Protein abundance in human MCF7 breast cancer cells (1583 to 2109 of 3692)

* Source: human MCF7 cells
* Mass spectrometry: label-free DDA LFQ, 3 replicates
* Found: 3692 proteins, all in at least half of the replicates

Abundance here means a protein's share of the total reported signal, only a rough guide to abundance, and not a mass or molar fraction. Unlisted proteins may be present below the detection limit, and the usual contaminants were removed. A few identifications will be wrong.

* TMEM214 [Q6NUQ4]	47 ppm
* AGK [Q53H12]	47 ppm
* DHTKD1 [Q96HY7]	47 ppm
* SAR1B [Q9Y6B6]	47 ppm
* COLGALT1 [Q8NBJ5]	47 ppm
* UMPS [P11172]	47 ppm
* RTF2 [Q9BY42]	47 ppm
* CBS [P35520]	47 ppm
* RRM1 [P23921]	47 ppm
* JAGN1 [Q8N5M9]	47 ppm
* NUP88 [Q99567]	47 ppm
* RPRD1B [Q9NQG5]	46 ppm
* SNX12 [Q9UMY4]	46 ppm
* HACD2 [Q6Y1H2]	46 ppm, found in 2 of 3
* NRBP1 [Q9UHY1]	46 ppm
* SEPHS1 [P49903]	46 ppm
* MGMT [P16455]	46 ppm
* ASCC3 [Q8N3C0]	46 ppm
* MAT2B [Q9NZL9]	46 ppm
* ERLIN2 [O94905]	46 ppm
* HSP90AB4P [Q58FF6]	46 ppm, found in 2 of 3
* NDUFS8 [O00217]	46 ppm
* GIGYF2 [Q6Y7W6]	46 ppm
* ERLIN1 [O75477]	46 ppm
* RIF1 [Q5UIP0]	46 ppm
* TPP2 [P29144]	46 ppm
* THOC2 [Q8NI27]	46 ppm
* SKIC8 [Q9GZS3]	46 ppm
* MLPH [Q9BV36]	46 ppm
* NCAPH [Q15003]	46 ppm
* UTP18 [Q9Y5J1]	46 ppm
* OCIAD1 [Q9NX40]	46 ppm
* POLR2E [P19388]	46 ppm
* LARP4 [Q71RC2]	46 ppm
* INPP4B [O15327]	46 ppm
* CLPP [Q16740]	46 ppm
* ATP5PF [P18859]	45 ppm
* GYG1 [P46976]	45 ppm
* AKAP1 [Q92667]	45 ppm
* MYEF2 [Q9P2K5]	45 ppm
* HPCAL1 [P37235]	45 ppm
* ZNRD2 [O60232]	45 ppm
* DYNC1LI1 [Q9Y6G9]	45 ppm
* RBM12 [Q9NTZ6]	45 ppm
* NUP62 [P37198]	45 ppm
* FKBP2 [P26885]	45 ppm
* STAG2 [Q8N3U4]	45 ppm
* KIF23 [Q02241]	45 ppm
* CHTOP [Q9Y3Y2]	45 ppm
* CD276 [Q5ZPR3]	45 ppm
* AHCYL1 [O43865]	45 ppm
* PYCR2 [Q96C36]	45 ppm
* CNP [P09543]	45 ppm
* MVD [P53602]	45 ppm
* CPSF3 [Q9UKF6]	44 ppm
* THBS1 [P07996]	44 ppm
* CHP1 [Q99653]	44 ppm
* TTLL12 [Q14166]	44 ppm
* CRK [P46108]	44 ppm
* LSM4 [Q9Y4Z0]	44 ppm
* MACROD1 [Q9BQ69]	44 ppm
* EMC8 [O43402]	44 ppm
* VAMP3 [Q15836]	44 ppm
* RAD21 [O60216]	44 ppm
* MRPS9 [P82933]	44 ppm
* TIMM8A [O60220]	44 ppm
* SRSF4 [Q08170]	44 ppm
* NUP107 [P57740]	44 ppm
* HEBP2 [Q9Y5Z4]	44 ppm
* GTF3C1 [Q12789]	44 ppm
* DYNLRB1/DYNLRB2 [Q9NP97]	44 ppm
* TCF25 [Q9BQ70]	44 ppm
* SEC63 [Q9UGP8]	44 ppm
* FAM83B [Q5T0W9]	43 ppm
* TNKS1BP1 [Q9C0C2]	43 ppm
* FSCN1 [Q16658]	43 ppm
* BPTF [Q12830]	43 ppm
* AP3B1 [O00203]	43 ppm
* MRPL53 [Q96EL3]	43 ppm
* PTPN11 [Q06124]	43 ppm
* PURA [Q00577]	43 ppm
* NDUFA10 [O95299]	43 ppm
* MMGT1 [Q8N4V1]	43 ppm
* GPS1 [Q13098]	43 ppm
* TRIP13 [Q15645]	43 ppm
* HSDL2 [Q6YN16]	43 ppm
* HDGFL3 [Q9Y3E1]	43 ppm
* SPATS2L [Q9NUQ6]	43 ppm
* ASNS [P08243]	43 ppm
* PXN [P49023]	43 ppm
* ITPA [Q9BY32]	43 ppm
* SPCS1 [Q9Y6A9]	43 ppm
* NOL6 [Q9H6R4]	43 ppm
* RBM28 [Q9NW13]	43 ppm
* NPTN [Q9Y639]	42 ppm
* PBDC1 [Q9BVG4]	42 ppm
* ITGAV [P06756]	42 ppm
* CNPY3 [Q9BT09]	42 ppm
* MAP2K1 [Q02750]	42 ppm
* MRTO4 [Q9UKD2]	42 ppm
* WDR3 [Q9UNX4]	42 ppm
* FAM98B [Q52LJ0]	42 ppm
* PAFAH1B2 [P68402]	42 ppm
* SRSF11 [Q05519]	42 ppm
* EIF2B1 [Q14232]	42 ppm
* ZNF638 [Q14966]	42 ppm
* DDB2 [Q92466]	42 ppm
* PSMA3 [P25788]	42 ppm
* PLRG1 [O43660]	42 ppm
* VRK1 [Q99986]	42 ppm
* CDK5RAP3 [Q96JB5]	42 ppm
* PGP [A6NDG6]	42 ppm
* PUM3 [Q15397]	41 ppm
* LIN7C [Q9NUP9]	41 ppm
* EVPL [Q92817]	41 ppm
* PLOD2 [O00469]	41 ppm
* GMFB [P60983]	41 ppm
* H2AC6/H2AC25/H2AC4 [Q93077]	41 ppm, found in 2 of 3
* FMR1 [Q06787]	41 ppm
* CUX1 [P39880]	41 ppm
* AK1 [P00568]	41 ppm
* TM9SF3 [Q9HD45]	41 ppm
* PGM3 [O95394]	41 ppm
* UBXN1 [Q04323]	41 ppm
* PPME1 [Q9Y570]	41 ppm
* OCIAD2 [Q56VL3]	41 ppm
* ACO1 [P21399]	41 ppm
* NCAPG [Q9BPX3]	41 ppm
* IDH3G [P51553]	41 ppm
* HNRNPLL [Q8WVV9]	41 ppm
* DIABLO [Q9NR28]	40 ppm
* PAIP1 [Q9H074]	40 ppm
* HDHD5 [Q9BXW7]	40 ppm
* BCAM [P50895]	40 ppm
* DENR [O43583]	40 ppm
* MRPS18B [Q9Y676]	40 ppm
* VAMP8 [Q9BV40]	40 ppm
* TSPAN13 [O95857]	40 ppm
* PCNP [Q8WW12]	40 ppm
* GALNT2 [Q10471]	40 ppm
* NDUFS6 [O75380]	40 ppm
* FDFT1 [P37268]	40 ppm
* FIS1 [Q9Y3D6]	40 ppm
* MYG1 [Q9HB07]	40 ppm
* CHLSN [Q9BRJ6]	40 ppm
* CSTF2 [P33240]	40 ppm
* LUC7L [Q9NQ29]	40 ppm
* DAD1 [P61803]	40 ppm
* BAZ1A [Q9NRL2]	40 ppm
* ENO2 [P09104]	40 ppm
* FLYWCH2 [Q96CP2]	40 ppm
* METAP2 [P50579]	40 ppm
* UBFD1 [O14562]	40 ppm
* LYPLA2 [O95372]	40 ppm
* TXNDC12 [O95881]	40 ppm
* BCAT2 [O15382]	39 ppm
* BMS1 [Q14692]	39 ppm
* NOC2L [Q9Y3T9]	39 ppm
* SCYL1 [Q96KG9]	39 ppm
* MAN2A1 [Q16706]	39 ppm
* STXBP3 [O00186]	39 ppm
* ARL1 [P40616]	39 ppm
* GNL3 [Q9BVP2]	39 ppm
* GPRC5A [Q8NFJ5]	39 ppm
* ERCC4 [Q92889]	39 ppm
* SMARCE1 [Q969G3]	39 ppm
* SDF2L1 [Q9HCN8]	39 ppm
* PRP4K [Q13523]	39 ppm
* PMM2 [O15305]	39 ppm
* YY1 [P25490]	39 ppm
* CPT2 [P23786]	39 ppm
* ALCAM [Q13740]	39 ppm
* PPP2R5D [Q14738]	39 ppm
* PQBP1 [O60828]	39 ppm
* CDC73 [Q6P1J9]	39 ppm
* IPO9 [Q96P70]	39 ppm
* TRIM16 [O95361]	39 ppm
* FUT8 [Q9BYC5]	39 ppm
* GCSH [P23434]	39 ppm
* LAMTOR1 [Q6IAA8]	39 ppm
* PPIH [O43447]	39 ppm
* WDR36 [Q8NI36]	39 ppm
* RPL26L1 [Q9UNX3]	39 ppm, found in 2 of 3
* PSMA6 [P60900]	39 ppm
* COTL1 [Q14019]	39 ppm
* EMG1 [Q92979]	39 ppm
* COPS6 [Q7L5N1]	39 ppm
* MTCH1 [Q9NZJ7]	39 ppm
* MRPS23 [Q9Y3D9]	39 ppm
* ATP5ME [P56385]	38 ppm
* NELFCD [Q8IXH7]	38 ppm
* EEF1E1 [O43324]	38 ppm
* RAD23A [P54725]	38 ppm
* ZFPL1 [O95159]	38 ppm
* ARPC5L [Q9BPX5]	38 ppm
* OGT [O15294]	38 ppm
* AP3D1 [O14617]	38 ppm
* ACOT13 [Q9NPJ3]	38 ppm
* GRWD1 [Q9BQ67]	38 ppm
* FKBP5 [Q13451]	38 ppm
* LSM14A [Q8ND56]	38 ppm
* RPS27L [Q71UM5]	38 ppm
* SNX27 [Q96L92]	38 ppm
* TNPO3 [Q9Y5L0]	38 ppm
* DNAJA3 [Q96EY1]	38 ppm
* NELFB [Q8WX92]	38 ppm
* SDHAF2 [Q9NX18]	38 ppm
* MRPS34 [P82930]	38 ppm
* SUN1 [O94901]	38 ppm
* DHRS7 [Q9Y394]	38 ppm
* ZNF217 [O75362]	38 ppm
* TES [Q9UGI8]	37 ppm
* SYPL1 [Q16563]	37 ppm
* MRPL44 [Q9H9J2]	37 ppm
* ATP5MF [P56134]	37 ppm
* PUS7 [Q96PZ0]	37 ppm
* IGF2R [P11717]	37 ppm
* HGS [O14964]	37 ppm
* TARS2 [Q9BW92]	37 ppm
* GALNT3 [Q14435]	37 ppm
* POLR1C [O15160]	37 ppm
* TRMT112 [Q9UI30]	37 ppm
* RPA3 [P35244]	37 ppm
* LPP [Q93052]	37 ppm
* CA12 [O43570]	37 ppm
* CPNE1 [Q99829]	37 ppm
* FAM162A [Q96A26]	37 ppm
* PSMA2 [P25787]	37 ppm
* GMDS [O60547]	37 ppm
* UBE2C [O00762]	37 ppm
* HSPBP1 [Q9NZL4]	37 ppm
* AKR1A1 [P14550]	37 ppm
* BRI3BP [Q8WY22]	37 ppm
* PWP1 [Q13610]	37 ppm
* SLC27A3 [Q5K4L6]	37 ppm
* ARPP19 [P56211]	37 ppm
* VPS26A [O75436]	37 ppm
* SARS2 [Q9NP81]	37 ppm
* SH3GL1 [Q99961]	37 ppm
* MCCC1 [Q96RQ3]	37 ppm
* LAMTOR5 [O43504]	37 ppm
* NUBP2 [Q9Y5Y2]	36 ppm
* CPOX [P36551]	36 ppm
* RBM10 [P98175]	36 ppm
* PGRMC2 [O15173]	36 ppm
* PSMA4 [P25789]	36 ppm
* PFDN6 [O15212]	36 ppm
* CTNNBL1 [Q8WYA6]	36 ppm
* ARFIP1 [P53367]	36 ppm
* ASMTL [O95671]	36 ppm
* SFXN2 [Q96NB2]	36 ppm
* XPOT [O43592]	36 ppm
* TM9SF1 [O15321]	36 ppm
* CUL3 [Q13618]	36 ppm
* RFC4 [P35249]	36 ppm
* GAN [Q9H2C0]	36 ppm
* POLR2H [P52434]	36 ppm
* SURF6 [O75683]	36 ppm
* CC2D1A [Q6P1N0]	36 ppm
* HAGH [Q16775]	36 ppm
* SYNE2 [Q8WXH0]	36 ppm
* TSTD1 [Q8NFU3]	36 ppm
* NCLN [Q969V3]	36 ppm
* XRCC1 [P18887]	36 ppm
* UFD1 [Q92890]	36 ppm
* PITPNB [P48739]	36 ppm
* MRPL1 [Q9BYD6]	36 ppm
* RACGAP1 [Q9H0H5]	36 ppm
* ARHGEF1 [Q92888]	35 ppm
* ENOPH1 [Q9UHY7]	35 ppm
* TBL1XR1 [Q9BZK7]	35 ppm
* CLCC1 [Q96S66]	35 ppm
* MPST [P25325]	35 ppm
* ADAM10 [O14672]	35 ppm
* SEC23IP [Q9Y6Y8]	35 ppm
* PPP4R3A [Q6IN85]	35 ppm
* NT5E [P21589]	35 ppm
* DFFA [O00273]	35 ppm
* PAF1 [Q8N7H5]	35 ppm
* NPM3 [O75607]	35 ppm
* PHIP [Q8WWQ0]	35 ppm
* INTS3 [Q68E01]	35 ppm
* RPF2 [Q9H7B2]	35 ppm
* CARM1 [Q86X55]	35 ppm
* PPP5C [P53041]	35 ppm
* HYPK [Q9NX55]	35 ppm
* AQR [O60306]	35 ppm
* NCOA5 [Q9HCD5]	35 ppm
* EPB41L2 [O43491]	35 ppm
* DNAJC7 [Q99615]	35 ppm
* NDUFB11 [Q9NX14]	34 ppm
* NAXE [Q8NCW5]	34 ppm
* ISOC2 [Q96AB3]	34 ppm
* ASPH [Q12797]	34 ppm
* FAM3C [Q92520]	34 ppm
* CETN2 [P41208]	34 ppm
* MIX23 [Q4VC31]	34 ppm
* PDE12 [Q6L8Q7]	34 ppm
* CPSF1 [Q10570]	34 ppm
* TXN2 [Q99757]	34 ppm
* POLDIP3 [Q9BY77]	34 ppm
* OXCT1 [P55809]	34 ppm
* CISD2 [Q8N5K1]	34 ppm
* POLR1A [O95602]	34 ppm
* NIP7 [Q9Y221]	34 ppm
* NCBP2 [P52298]	34 ppm
* SCAMP1 [O15126]	34 ppm
* MMS19 [Q96T76]	34 ppm
* POLR2C [P19387]	34 ppm
* MOB1A/MOB1B [Q9H8S9]	34 ppm
* ACSF3 [Q4G176]	34 ppm
* TIPRL [O75663]	34 ppm
* MRI1 [Q9BV20]	34 ppm
* HTATIP2 [Q9BUP3]	34 ppm
* ECE1 [P42892]	34 ppm
* SGTA [O43765]	33 ppm
* MT-ATP8 [P03928]	33 ppm
* MAPK14 [Q16539]	33 ppm
* CMBL [Q96DG6]	33 ppm
* HIP1R [O75146]	33 ppm
* SUMO3 [P55854]	33 ppm
* GMPPB [Q9Y5P6]	33 ppm
* ARFGAP2 [Q8N6H7]	33 ppm
* PIP4K2C [Q8TBX8]	33 ppm
* PIGS [Q96S52]	33 ppm
* UBE2O [Q9C0C9]	33 ppm
* EIF2B2 [P49770]	33 ppm
* GBF1 [Q92538]	33 ppm
* CHMP2B [Q9UQN3]	33 ppm
* GAR1 [Q9NY12]	33 ppm, found in 2 of 3
* CD2BP2 [O95400]	33 ppm
* PYCR3 [Q53H96]	33 ppm
* PREB [Q9HCU5]	33 ppm
* OXA1L [Q15070]	33 ppm
* PEA15 [Q15121]	33 ppm
* HMBS [P08397]	33 ppm
* SLC6A14 [Q9UN76]	33 ppm
* CTBP2 [P56545]	33 ppm
* PRRC2A [P48634]	33 ppm
* DDX47 [Q9H0S4]	33 ppm
* SNX6 [Q9UNH7]	33 ppm
* BAX [Q07812]	33 ppm
* ADISSP [Q9GZN8]	33 ppm
* CRYZ [Q08257]	33 ppm
* VPS4B [O75351]	32 ppm
* MAZ [P56270]	32 ppm
* RAP1GDS1 [P52306]	32 ppm
* RRP15 [Q9Y3B9]	32 ppm
* DNAJC5 [Q9H3Z4]	32 ppm
* TBCD [Q9BTW9]	32 ppm
* UQCR10 [Q9UDW1]	32 ppm
* NOL11 [Q9H8H0]	32 ppm
* RAB25 [P57735]	32 ppm
* HCCS [P53701]	32 ppm
* UBA5 [Q9GZZ9]	32 ppm
* AAMP [Q13685]	32 ppm
* LEMD2 [Q8NC56]	32 ppm
* TMEM33 [P57088]	32 ppm
* PRPS2 [P11908]	32 ppm
* MRPS2 [Q9Y399]	32 ppm
* GATA3 [P23771]	32 ppm
* GOLPH3 [Q9H4A6]	32 ppm
* PODXL [O00592]	32 ppm
* PCLAF [Q15004]	32 ppm
* RHOC [P08134]	32 ppm
* ESRP1 [Q6NXG1]	32 ppm
* L2HGDH [Q9H9P8]	32 ppm
* SLC39A7 [Q92504]	32 ppm
* PSMB7 [Q99436]	32 ppm
* DNTTIP2 [Q5QJE6]	32 ppm
* SRSF5 [Q13243]	32 ppm
* GSTZ1 [O43708]	31 ppm
* TTN [Q8WZ42]	31 ppm, found in 2 of 3
* TCEAL4 [Q96EI5]	31 ppm
* AP2A2 [O94973]	31 ppm
* MACROH2A2 [Q9P0M6]	31 ppm
* RAB22A [Q9UL26]	31 ppm
* PPP1CB [P62140]	31 ppm
* TP53BP1 [Q12888]	31 ppm
* UBE4A [Q14139]	31 ppm
* SRP19 [P09132]	31 ppm
* POLE3 [Q9NRF9]	31 ppm
* EXOSC7 [Q15024]	31 ppm
* DYNLL1 [P63167]	31 ppm
* AP1M1 [Q9BXS5]	31 ppm
* AAAS [Q9NRG9]	31 ppm
* PLS3 [P13797]	31 ppm
* CLIC3 [O95833]	31 ppm
* NLN [Q9BYT8]	31 ppm
* TM9SF4 [Q92544]	31 ppm
* SSBP1 [Q04837]	31 ppm
* KDM2A [Q9Y2K7]	31 ppm
* SYNJ2BP [P57105]	31 ppm
* GOLGA5 [Q8TBA6]	31 ppm
* P4HA2 [O15460]	31 ppm
* YTHDC1 [Q96MU7]	31 ppm
* PPIL1 [Q9Y3C6]	30 ppm
* TDRKH [Q9Y2W6]	30 ppm
* PTPN12 [Q05209]	30 ppm, found in 2 of 3
* GTF3C5 [Q9Y5Q8]	30 ppm
* EXOSC4 [Q9NPD3]	30 ppm
* HDGFL2 [Q7Z4V5]	30 ppm
* SERPINB6 [P35237]	30 ppm
* MRPS5 [P82675]	30 ppm
* NDUFAF2 [Q8N183]	30 ppm
* CLNS1A [P54105]	30 ppm
* TOMM34 [Q15785]	30 ppm
* YARS2 [Q9Y2Z4]	30 ppm
* VAV2 [P52735]	30 ppm
* WDR82 [Q6UXN9]	30 ppm
* MYO1D [O94832]	30 ppm
* UTP14A [Q9BVJ6]	30 ppm
* CRKL [P46109]	30 ppm
* IRF2BPL [Q9H1B7]	30 ppm
* TOR1AIP2 [Q8NFQ8]	30 ppm
* CIAPIN1 [Q6FI81]	30 ppm
* COPS8 [Q99627]	30 ppm
* STX4 [Q12846]	30 ppm
* TAX1BP3 [O14907]	30 ppm
* GLA [P06280]	30 ppm
* NOP9 [Q86U38]	29 ppm
* RSU1 [Q15404]	29 ppm
* SEL1L [Q9UBV2]	29 ppm
* RSF1 [Q96T23]	29 ppm
* YME1L1 [Q96TA2]	29 ppm
* CD81 [P60033]	29 ppm
* PRXL2A [Q9BRX8]	29 ppm
* NTMT1 [Q9BV86]	29 ppm
* TMF1 [P82094]	29 ppm
* CSNK2B [P67870]	29 ppm
* MYL1/MYL3 [P05976]	29 ppm
* RELA [Q04206]	29 ppm
* USP32 [Q8NFA0]	29 ppm
* PPIC [P45877]	29 ppm
* HARS2 [P49590]	29 ppm
* GADD45GIP1 [Q8TAE8]	29 ppm
* PTPRF [P10586]	29 ppm
* ACOT9 [Q9Y305]	29 ppm
* ATP6AP1 [Q15904]	29 ppm
* SMARCC1 [Q92922]	29 ppm
* COX7A2 [P14406]	29 ppm, found in 2 of 3
* DPP7 [Q9UHL4]	29 ppm
* TEX10 [Q9NXF1]	29 ppm
* PACSIN3 [Q9UKS6]	29 ppm
* SERPINB1 [P30740]	29 ppm
* GTF3C4 [Q9UKN8]	29 ppm
* GNL2 [Q13823]	29 ppm
* TSG101 [Q99816]	28 ppm
* MCMBP [Q9BTE3]	28 ppm
* MRPL9 [Q9BYD2]	28 ppm
* NOC4L [Q9BVI4]	28 ppm
* CLDN3 [O15551]	28 ppm
* DHFR [P00374]	28 ppm
* FAHD1 [Q6P587]	28 ppm
* XPNPEP1 [Q9NQW7]	28 ppm
* NRCAM [Q92823]	28 ppm
* NDUFA13 [Q9P0J0]	28 ppm
* LSM5 [Q9Y4Y9]	28 ppm
* PARD6B [Q9BYG5]	28 ppm
* CCDC12 [Q8WUD4]	28 ppm
* TIMM13 [Q9Y5L4]	28 ppm
* PLCB3 [Q01970]	28 ppm
* GRN [P28799]	28 ppm
* NDUFV2 [P19404]	28 ppm
* BYSL [Q13895]	28 ppm
* FAM136A [Q96C01]	28 ppm
* RCOR1 [Q9UKL0]	28 ppm
* ZC3H11A [O75152]	28 ppm
* EML4 [Q9HC35]	28 ppm
* SPOUT1 [Q5T280]	28 ppm
* PRKRA [O75569]	28 ppm
* ENY2 [Q9NPA8]	28 ppm
* PSMB1 [P20618]	28 ppm
* USP15 [Q9Y4E8]	28 ppm
* NIPSNAP2 [O75323]	28 ppm
* WDR77 [Q9BQA1]	28 ppm
* EIF4A2 [Q14240]	28 ppm
* CUL2 [Q13617]	28 ppm
* MMUT [P22033]	28 ppm
* MRPS35 [P82673]	28 ppm
* ATP5MK [Q96IX5]	28 ppm
* PRKCD [Q05655]	28 ppm
* THOC3 [Q96J01]	28 ppm
* NAPRT [Q6XQN6]	28 ppm
* GNA11 [P29992]	27 ppm
* OSBPL8 [Q9BZF1]	27 ppm
* CHORDC1 [Q9UHD1]	27 ppm
* TBCE [Q15813]	27 ppm
* VTA1 [Q9NP79]	27 ppm
* CYBA [P13498]	27 ppm
* GTF2F2 [P13984]	27 ppm
* TNPO2 [O14787]	27 ppm
* IGF1R [P08069]	27 ppm
* MRPL39 [Q9NYK5]	27 ppm
* EMC3 [Q9P0I2]	27 ppm
* CDK4 [P11802]	27 ppm
* POLD1 [P28340]	27 ppm
* DHX36 [Q9H2U1]	27 ppm
* MBD3 [O95983]	27 ppm
* PLS1 [Q14651]	27 ppm
* MRPS31 [Q92665]	27 ppm
* KPNA6 [O60684]	27 ppm
* UCHL5 [Q9Y5K5]	27 ppm
* MSI2 [Q96DH6]	27 ppm
* BPNT1 [O95861]	27 ppm
* CORO7 [P57737]	27 ppm
* SNAP29 [O95721]	27 ppm
* SLC35F6 [Q8N357]	26 ppm
* RPS6KA3 [P51812]	26 ppm
* TERF2IP [Q9NYB0]	26 ppm
* SKIC2 [Q15477]	26 ppm
* DDX50 [Q9BQ39]	26 ppm
* MRPS26 [Q9BYN8]	26 ppm
* CMC2 [Q9NRP2]	26 ppm
* MRPL3 [P09001]	26 ppm
* EHD4 [Q9H223]	26 ppm
* RFC2 [P35250]	26 ppm
* CSNK2A2 [P19784]	26 ppm
* STK24 [Q9Y6E0]	26 ppm
* STXBP2 [Q15833]	26 ppm
* SEH1L [Q96EE3]	26 ppm
* CDC42BPB [Q9Y5S2]	26 ppm
* ARFGEF2 [Q9Y6D5]	26 ppm
* PSMF1 [Q92530]	26 ppm
* NOL9 [Q5SY16]	26 ppm
* THOP1 [P52888]	26 ppm
* LLPH [Q9BRT6]	26 ppm